Canis lupus Laminin subunit gamma 1 (LAMC1)

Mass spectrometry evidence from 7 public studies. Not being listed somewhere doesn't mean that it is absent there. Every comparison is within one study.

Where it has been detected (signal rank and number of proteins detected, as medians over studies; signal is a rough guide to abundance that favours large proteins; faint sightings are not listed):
- cerebrospinal fluid — rank 340 of 1000 (1 study)
- endothelial colony-forming cells — rank 2500 of 7200 (1 study)

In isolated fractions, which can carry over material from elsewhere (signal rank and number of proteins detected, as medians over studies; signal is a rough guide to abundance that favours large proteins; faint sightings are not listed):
- adipose-derived mesenchymal stem cells, culture medium — rank 32 of 770 (1 study)
- cerebrospinal fluid, SEC fraction 4 — rank 40 of 1100 (1 study)
- MDCK cells, extracellular vesicles — rank 67 of 680 (2 studies, 10 to 120)
- cerebrospinal fluid, SEC fraction 5 — rank 93 of 1200 (1 study)
- cerebrospinal fluid, extracellular vesicles — rank 140 of 1300 (1 study)
- jejunum, mucus — rank 570 of 3500 (1 study)
- dog uterine stromal cells, extracellular vesicles — rank 550 of 2200 (1 study)

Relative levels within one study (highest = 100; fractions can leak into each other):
- fractions of cerebrospinal fluid: SEC fraction 4 100, SEC fraction 5 27, extracellular vesicles 24, depleted of abundant proteins 3, down to whole 3

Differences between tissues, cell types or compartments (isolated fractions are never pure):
- SEC fraction 3 (EV-enriched) vs intact CSF, in pooled cerebrospinal fluid from dogs: 6.9x higher (n=3)
- SEC fraction 3 vs SEC fraction 4, in pooled cerebrospinal fluid from dogs: 7.1x lower (n=3)